## A0A0D9R7N4 – SMC_N domain-containing protein, Chlorocebus sabaeus

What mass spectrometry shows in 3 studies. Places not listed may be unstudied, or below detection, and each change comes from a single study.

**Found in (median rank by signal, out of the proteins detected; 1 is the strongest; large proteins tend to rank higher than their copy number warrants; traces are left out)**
Vero E6 cells (Chlorocebus sabaeus with Severe acute respiratory syndrome coronavirus 2) — rank 2400 of 5200 (2 studies, 1500 to 3300)
Vero E6 cells — rank 2400 of 5100 (2 studies, 1400 to 3300)
COS-7 cells — rank 3800 of 7900 (1 study)